At5g37400 – DUF577 domain-containing protein, Arabidopsis thaliana

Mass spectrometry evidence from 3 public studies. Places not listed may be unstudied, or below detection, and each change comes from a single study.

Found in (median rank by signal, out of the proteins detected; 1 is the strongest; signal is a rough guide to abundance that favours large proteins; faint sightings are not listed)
- mature pollen — no. 850 of 3700 (1 study)
- whole plant — no. 2700 of 10000 (1 study)

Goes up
- carbon starvation vs control with carbon, in atg5 knockout — Arabidopsis thaliana plants — 1.6× (n=4)